# Free long-chain fatty acids in plasma of vitamin A deficient mice

Adult C57BL/6 mice were fed a vitamin A deficient diet for 12 weeks, received a mock injection, and had plasma taken from peripheral blood. The study was looking for natural ligands of the retinoid X receptor alpha (RXRA), a nuclear receptor that binds retinoids and some fatty acids. Removing dietary vitamin A reduces the supply of retinoid ligands. Free fatty acids were derivatized to improve detection and measured with a targeted LC-MS/MS panel.

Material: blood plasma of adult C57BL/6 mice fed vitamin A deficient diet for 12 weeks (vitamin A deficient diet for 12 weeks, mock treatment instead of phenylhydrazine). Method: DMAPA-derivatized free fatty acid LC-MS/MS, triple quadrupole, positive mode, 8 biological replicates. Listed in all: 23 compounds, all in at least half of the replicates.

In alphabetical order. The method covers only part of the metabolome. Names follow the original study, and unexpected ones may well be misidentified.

- FA 18:3
- FA 20:2
- FA 20:3
- FA 20:5: seen in 7 of 8
- FA 22:0
- FA 22:1
- FA 22:2
- FA 22:3
- FA 22:4
- FA 22:5
- FA 22:6
- FA 24:0
- FA 24:1
- FA 24:2
- FA 24:3
- FA 24:4
- FA 24:5
- FA 24:6
- FA 26:0
- FA 26:1
- FA 26:2
- FA 26:3
- FA 26:4

The panel is a targeted set of long and very-long-chain fatty acids, mostly 20 to 26 carbons, and does not cover common plasma fatty acids such as palmitate, oleate or arachidonate. Each value is a peak-area ratio to a deuterated internal standard, so levels of different fatty acids cannot be compared directly. The 8 replicates appear to be about 4 mice each measured twice, not 8 separate animals.